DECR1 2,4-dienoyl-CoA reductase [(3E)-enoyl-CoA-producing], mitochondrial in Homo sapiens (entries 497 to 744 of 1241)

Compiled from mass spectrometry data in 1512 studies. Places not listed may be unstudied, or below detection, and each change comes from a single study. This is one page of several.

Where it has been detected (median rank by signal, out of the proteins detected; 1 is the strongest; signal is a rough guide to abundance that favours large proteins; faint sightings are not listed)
small airway: rank 670 of 2600 (1 study)
iPSC-derived myoblasts: rank 1000 of 5700 (1 study)
mitral valve: rank 720 of 3000 (1 study)
HSB-2 cells: rank 760 of 3300 (1 study)
A549 cells: rank 1000 of 6200 (31 studies, middle half 760 to 1300)
oral squamous cell carcinoma tissue: rank 540 of 1700 (1 study)
MRC-5 cells: rank 790 of 3500 (3 studies, 790 to 1400)
oral squamous cell carcinoma: rank 900 of 4600 (1 study)
SW1710 cells: rank 670 of 2500 (1 study)
NCI-H1568 cells: rank 1100 of 7200 (1 study)
double-positive cells: rank 1000 of 5800 (1 study)
intracellular in epithelial cells (Pseudomonas aeruginosa with Homo sapiens): rank 870 of 4200 (1 study)
lung alveoli: rank 550 of 1700 (1 study)
iPSC-derived podocytes: rank 780 of 3400 (1 study)
Huh-7 Lunet cells: rank 690 of 2700 (1 study)
OKF6/TERT1 cells: rank 860 of 4100 (1 study)
aortic valve: rank 830 of 3800 (1 study)
activated CD4+ T cells: rank 790 of 3400 (1 study)
tonsil: rank 810 of 3600 (2 studies, 520 to 1100)
dermal lymphatic endothelial cells: rank 920 of 4600 (1 study)
SF188 cells: rank 710 of 2800 (1 study)
umbilical vein endothelial cells: rank 870 of 4100 (6 studies, 510 to 940)
olfactory neuroepithelial cells: rank 740 of 2900 (1 study)
amygdala: rank 560 of 1700 (1 study)
blood platelets: rank 690 of 2600 (4 studies, 530 to 1100)
ABC-1 cells: rank 790 of 3300 (1 study)
HFFF2 cells (Homo sapiens with Human betaherpesvirus 5): rank 1100 of 6800 (1 study)
LNCaP cells: rank 970 of 5000 (8 studies, middle half 640 to 1300)
NCI-H838 cells: rank 770 of 3100 (1 study)
sonicate fluid: rank 720 of 2700 (1 study)
mesenchymal stem cells: rank 960 of 4800 (4 studies, 350 to 1900)
K029A cells: rank 1100 of 6600 (1 study)
temporal lobe: rank 850 of 3800 (1 study)
meninges: rank 730 of 2800 (2 studies, 520 to 950)
SNU-423 cells: rank 1100 of 6600 (1 study)
articular chondrocytes: rank 880 of 4000 (2 studies, 440 to 1300)
LPS141 cells: rank 1100 of 6600 (1 study)
myotubes: rank 700 of 2500 (3 studies, 220 to 850)
DLD-1 cells: rank 860 of 3800 (9 studies, middle half 790 to 990)
PEO1 cells: rank 1100 of 6300 (1 study)
Hs 766T cells: rank 690 of 2400 (2 studies, 420 to 960)
mesangial cells: rank 1200 of 6800 (1 study)
lung airway cells: rank 540 of 1500 (1 study)
imBMEP-A cells: rank 840 of 3500 (1 study)
JHOC-5 cells: rank 1200 of 6900 (2 studies, 1100 to 1300)
bone marrow mesenchymal progenitor cells: rank 830 of 3500 (1 study)
VM-Cub-1 cells: rank 690 of 2400 (1 study)
nasal mucosa: rank 700 of 2400 (2 studies, 320 to 1100)
Burkitt lymphoma tumor: rank 990 of 4900 (1 study)
ERα-CALUX cells: rank 980 of 4700 (1 study)
Mono-Mac-6 cells: rank 1100 of 6000 (1 study)
QBI-293 cells: rank 1200 of 7000 (1 study)
endothelial cells: rank 740 of 2700 (2 studies, 470 to 1000)
pancreatic cancer cell lines: rank 850 of 3500 (1 study)
low-grade serous ovarian cancer cells: rank 830 of 3400 (1 study)
PSN1 cells: rank 1400 of 8900 (1 study)
cardiac fibroblasts: rank 810 of 3200 (2 studies, 560 to 1100)
U-87 MG cells: rank 1000 of 5200 (4 studies, 920 to 1200)
prefrontal cortex: rank 580 of 1600 (3 studies, 530 to 660)
GAMG cells: rank 1200 of 7000 (2 studies, 790 to 1600)
KGN cells: rank 920 of 4100 (3 studies, 680 to 1300)
BT-549 cells: rank 1100 of 5900 (4 studies, 570 to 1500)
foreskin fibroblasts: rank 790 of 3000 (3 studies, 470 to 1300)
anterior lens capsule: rank 1100 of 5500 (1 study)
A549 cells (Homo sapiens with Influenza B virus): rank 1100 of 5300 (1 study)
Huh7 cells (Homo sapiens with Severe acute respiratory syndrome coronavirus 2): rank 1100 of 5900 (2 studies, 780 to 1500)
iPSC-derived skeletal muscle cells: rank 500 of 1200 (1 study)
midbrain organoids: rank 980 of 4400 (2 studies, 920 to 1000)
fibroblasts (Homo sapiens with human cytomegalovirus): rank 1200 of 6600 (1 study)
endometrial stromal cells: rank 530 of 1300 (1 study)
SUM159PT cells: rank 1100 of 5600 (6 studies, 730 to 4300)
U937 cells: rank 1100 of 5400 (6 studies, 660 to 1400)
ML-2 cells: rank 1100 of 5800 (1 study)
1411H cells: rank 680 of 2100 (1 study)
epidermis of skin equivalent: rank 900 of 3700 (1 study)
glomerulus: rank 640 of 1800 (5 studies, 480 to 800)
BJ-5ta cells: rank 1200 of 6400 (1 study)
placenta barrier model: rank 1300 of 7000 (1 study)
SNU-C5 cells (Homo sapiens with Escherichia coli): rank 1400 of 9100 (1 study)
entorhinal cortex: rank 1000 of 4800 (1 study)
fibroblasts (Homo sapiens with Murine respirovirus): rank 1300 of 7300 (1 study)
HFFF-TERT fibroblasts: rank 1200 of 6900 (2 studies, 920 to 1600)
urine: rank 730 of 2300 (2 studies, 540 to 920)
TEX cells: rank 1200 of 6800 (1 study)
neurons: rank 1100 of 5800 (1 study)
HFFF-TERT fibroblasts (Homo sapiens with Vaccinia virus): rank 1300 of 6900 (2 studies, 940 to 1600)
A431/CCKBR cells: rank 900 of 3500 (1 study)
kidney tubular epithelial cells: rank 1500 of 9200 (1 study)
tumor pericytes: rank 1100 of 5600 (1 study)
pluripotent stem cell-derived neurons: rank 970 of 4100 (1 study)
urothelial cells: rank 1300 of 7500 (1 study)
stratum corneum: rank 910 of 3500 (1 study)
decidua: rank 660 of 1900 (1 study)
urothelial cells (Homo sapiens with BK polyomavirus): rank 1300 of 7500 (1 study)
cortical neurons: rank 710 of 2200 (1 study)
sputum: rank 660 of 1800 (3 studies, 480 to 1100)
bronchial epithelial cells (Homo sapiens with Severe acute respiratory syndrome coronavirus 2): rank 1100 of 5400 (1 study)
gastric tumor tissue: rank 600 of 1500 (1 study)
skull: rank 1000 of 4200 (2 studies, 530 to 1500)
lymphoblastoid cells: rank 930 of 3600 (2 studies, 890 to 980)
Tig120 fibroblasts: rank 920 of 3500 (1 study)
Ishikawa cells: rank 1100 of 5400 (2 studies, 1100 to 1200)
iPSC-derived neurons: rank 1300 of 6800 (6 studies, 640 to 5300)
Caco-2 cells: rank 1100 of 4900 (6 studies, 620 to 1700)
oocytes: rank 690 of 1900 (1 study)
MM.1S cells: rank 1200 of 5600 (8 studies, middle half 900 to 1400)
RC-K8 cells: rank 1400 of 7800 (1 study)
LM3 cells: rank 1100 of 5300 (1 study)
1321N1 cells: rank 1600 of 11000 (1 study)
thyroid: rank 700 of 1900 (3 studies, 220 to 1100)
upper respiratory tract swabs (Homo sapiens with Severe acute respiratory syndrome coronavirus 2): rank 550 of 1200 (1 study)
bronchial epithelial cells (Homo sapiens with Severe acute respiratory syndrome-related coronavirus): rank 1200 of 5400 (1 study)
B-ALL cells: rank 680 of 1800 (1 study)
SW620 cells: rank 1100 of 5000 (6 studies, 700 to 1300)
pluripotent stem cells: rank 1200 of 5600 (1 study)
meningioma: rank 640 of 1600 (2 studies, 600 to 690)
metastatic tumor: rank 730 of 2100 (1 study)
SNU-C5 cells: rank 1400 of 8000 (1 study)
cortical organoids: rank 1100 of 4900 (4 studies, 790 to 1400)
pancreatic stellate cells: rank 860 of 2800 (2 studies, 800 to 910)
WI-38 cells: rank 820 of 2500 (1 study)
HPAF-II cells: rank 850 of 2700 (3 studies, 710 to 1300)
HMy2.C1R cells: rank 1400 of 7700 (1 study)
Caco-2 cells (Homo sapiens with Severe acute respiratory syndrome coronavirus 2): rank 1200 of 5100 (4 studies, 720 to 1500)
meibomian gland carcinoma cells: rank 1000 of 3800 (1 study)
A549 cells (Homo sapiens with Severe acute respiratory syndrome coronavirus 2): rank 1100 of 4100 (4 studies, 950 to 2200)
HCCLM3 cells: rank 1300 of 5800 (1 study)
RPE1 cells: rank 920 of 3000 (5 studies, 530 to 1400)
SEM cells: rank 1500 of 8100 (1 study)
bone marrow stromal stem cells: rank 1000 of 3700 (1 study)
melanoma tumor: rank 870 of 2700 (1 study)
gastric tumor tissue immune cells: rank 680 of 1600 (1 study)
C-28/I2 cells: rank 1000 of 3800 (1 study)
Ewing sarcoma cells: rank 1400 of 7300 (1 study)
ventricular zone: rank 860 of 2600 (1 study)
MNT-1 cells: rank 1300 of 5800 (2 studies, 1100 to 1500)
MKN cells: rank 800 of 2200 (1 study)
MDA-MB-231 cells: rank 1100 of 4300 (36 studies, middle half 960 to 1400)
LNCaP AI cells: rank 1400 of 6700 (1 study)
A549 cells (Homo sapiens with Simian adenovirus Y25 with Severe acute respiratory syndrome coronavirus 2): rank 1400 of 6400 (1 study)
SH-SY5Y cells: rank 1500 of 7500 (13 studies, middle half 1200 to 2100)
SK-MEL-147 cells: rank 1500 of 8000 (1 study)
intestinal epithelial cell monolayers: rank 1300 of 5500 (1 study)
skeletal muscle organoids: rank 520 of 920 (1 study)
A549-ACE2 cells: rank 1300 of 5700 (3 studies, 840 to 2600)
HT-29 cells: rank 1500 of 7100 (6 studies, 570 to 4000)
renal proximal tubular epithelial cells: rank 1500 of 7500 (1 study)
breast cell lines: rank 850 of 2300 (1 study)
DU145 cells: rank 1400 of 6200 (2 studies)
ocular surface: rank 710 of 1600 (1 study)
blood neutrophils: rank 1100 of 3800 (9 studies, middle half 1000 to 1400)
HCT116 cells: rank 1300 of 5100 (34 studies, middle half 1100 to 1500)
SCaBER cells: rank 1300 of 5400 (1 study)
HGEK-16 gingival keratinocytes (Homo sapiens with Aggregatibacter aphrophilus with Aggregatibacter actinomycetemcomitans): rank 1000 of 3300 (1 study)
Caki-2 cells: rank 1000 of 3300 (1 study)
U2OS cells: rank 1200 of 4800 (20 studies, middle half 940 to 1500)
AC16 cells: rank 1400 of 6500 (2 studies, 1300 to 1600)
OCI cells: rank 960 of 2900 (1 study)
thrombus: rank 750 of 1800 (2 studies, 710 to 790)
fibroblastic foci: rank 800 of 2000 (2 studies, 710 to 880)
HK-2 cells: rank 1200 of 4600 (2 studies, 680 to 1800)
intestine: rank 870 of 2400 (2 studies, 470 to 1300)
MDA-MB-468 cells: rank 1500 of 6700 (3 studies, 1100 to 1600)
hippocampal graft (Homo sapiens with Mus musculus): rank 1600 of 7600 (1 study)
cartilage chondrocytes: rank 1000 of 3100 (1 study)
intrahepatic cholangiocarcinoma cell lines: rank 930 of 2700 (1 study)
A549-ACE2 cells (Homo sapiens with Severe acute respiratory syndrome-related coronavirus): rank 1400 of 5700 (1 study)
BPH1 cells: rank 720 of 1600 (1 study)
HAP1 cells: rank 1500 of 7000 (12 studies, middle half 1300 to 1700)
urothelial tumor cells: rank 1100 of 3700 (1 study)
MDA-MB-435 cells: rank 820 of 2000 (1 study)
SK-MEL-2 cells: rank 1500 of 6600 (1 study)
epithelial cells: rank 980 of 2900 (1 study)
NCM460 cells: rank 680 of 1300 (1 study)
RPTEC/TERT1 cells: rank 1100 of 3300 (2 studies, 840 to 1300)
jejunal enteroids: rank 1500 of 6700 (1 study)
A375 cells: rank 1400 of 6000 (13 studies, middle half 1300 to 1700)
HGEK-16 gingival keratinocytes (Homo sapiens with Aggregatibacter aphrophilus): rank 1100 of 3300 (1 study)
hTERT RPE-1 cells: rank 1600 of 7100 (3 studies, 1200 to 1600)
A549-ACE2 cells (Homo sapiens with Severe acute respiratory syndrome coronavirus 2): rank 1400 of 5700 (3 studies, 900 to 2500)
MKN45 cells: rank 920 of 2400 (1 study)
LN-229 cells: rank 610 of 1100 (1 study)
mammary gland: rank 570 of 950 (1 study)
cultured breast cell line: rank 1600 of 6900 (1 study)
epidermis: rank 890 of 2300 (3 studies, 690 to 1100)
HPDE cells: rank 940 of 2500 (1 study)
CFPAC-1 cells: rank 880 of 2200 (2 studies, 650 to 1100)
HBEC3-KT cells: rank 1300 of 4600 (1 study)
NALM-6 cells: rank 1700 of 8100 (1 study)
786-O cells: rank 760 of 1600 (3 studies, 320 to 1200)
MDA-MB-415 cells: rank 1200 of 4000 (1 study)
renal proximal tubular epithelial cells (Homo sapiens with BK polyomavirus): rank 1600 of 7500 (1 study)
iPSC-derived cortical neurons: rank 1400 of 5500 (2 studies, 900 to 1900)
HCT-15 cells: rank 1500 of 5900 (2 studies, 1200 to 1800)
EBC-1 cells: rank 1300 of 5000 (2 studies, 1000 to 1700)
BEAS-2B cells: rank 1400 of 5100 (2 studies, 1100 to 1600)
breast lobules: rank 570 of 900 (1 study)
HGEK-16 gingival keratinocytes: rank 1100 of 3100 (1 study)
HFF-1 cells (Homo sapiens with Monkeypox virus): rank 1100 of 3000 (1 study)
HUVEC-CS cells: rank 1500 of 5900 (1 study)
frontal lobe: rank 1100 of 3000 (1 study)
DAOY cells: rank 1500 of 5900 (2 studies, 1200 to 1800)
SK-N-SH cells (Homo sapiens with Severe acute respiratory syndrome coronavirus 2): rank 1300 of 4600 (1 study)
NB4 cells: rank 1400 of 4900 (2 studies, 1200 to 1500)
neutrophils: rank 1000 of 2900 (5 studies, 900 to 1400)
intervertebral disc: rank 730 of 1400 (1 study)
A2780 cells: rank 1500 of 6100 (4 studies, 900 to 2500)
lymph node: rank 880 of 2000 (1 study)
neural stem cell spheroids: rank 1000 of 2600 (1 study)
HGEK-16 gingival keratinocytes (Homo sapiens with Aggregatibacter actinomycetemcomitans): rank 1100 of 3300 (1 study)
HL-60 cells: rank 1500 of 5500 (4 studies, 1300 to 2700)
A-498 cells: rank 1500 of 5300 (2 studies)
trophoblast stem cells: rank 1400 of 5200 (2 studies, 1000 to 1800)
MIA PaCa-2 cells: rank 1400 of 5200 (12 studies, middle half 1100 to 1700)
hCMEC/D3 cells: rank 1500 of 5500 (2 studies, 1100 to 1900)
iris: rank 1100 of 2800 (1 study)
ME-1 cells: rank 1500 of 5800 (1 study)
AMO-1 cells: rank 1300 of 3900 (2 studies, 1200 to 1300)
Jurkat cells: rank 1600 of 5900 (18 studies, middle half 1100 to 1800)
mature scar: rank 760 of 1400 (1 study)
Merkel cell carcinoma xenograft tumor (Homo sapiens with Mus musculus): rank 2100 of 11000 (1 study)
colon cancer cells: rank 1600 of 6100 (1 study)
HMC3 cells: rank 1800 of 8100 (2 studies, 1800 to 1900)
MelJuSo cells: rank 1500 of 5000 (2 studies, 1000 to 1900)
low-density neutrophils: rank 1200 of 3200 (1 study)
A549 cells (Homo sapiens with Human adenovirus C serotype 5): rank 1500 of 5600 (1 study)
myoblasts: rank 1100 of 2700 (2 studies, 770 to 1300)
SCC61 cells: rank 1200 of 3300 (1 study)
embryonic stem cells: rank 1700 of 7100 (6 studies, 730 to 3800)
cortical plate: rank 1100 of 2600 (1 study)
iPS cells: rank 1700 of 6700 (2 studies, 1100 to 2300)
H4 neuroglioma cells: rank 1200 of 3500 (1 study)
urothelial tumoroids: rank 1300 of 3800 (1 study)
temporal cortex: rank 1500 of 5300 (1 study)
N/TERT keratinocytes: rank 1400 of 4700 (1 study)
diffuse intrinsic pontine glioma cells: rank 1100 of 2600 (1 study)
EGI-1 cells: rank 1600 of 5800 (1 study)
retina: rank 1400 of 4100 (2 studies, 1300 to 1400)
blastocyst: rank 1600 of 5800 (1 study)
UM-UC-3 cells: rank 1400 of 4100 (2 studies, 1300 to 1400)
cancer cell lines: rank 1800 of 6900 (2 studies, 1300 to 2200)
BT-20 cells: rank 1700 of 6000 (2 studies, 1400 to 1900)
MO3.13 cells: rank 1100 of 2400 (2 studies, 960 to 1100)
Capan-2 cells: rank 1100 of 2400 (3 studies, 810 to 1200)
OECM-1 cells: rank 1800 of 6700 (1 study)
perirhinal cortex: rank 1500 of 4900 (1 study)
Huh7 xenograft tumor (Homo sapiens with Mus musculus): rank 1400 of 4400 (1 study)
SUIT-2 cells: rank 1000 of 2300 (2 studies, 830 to 1200)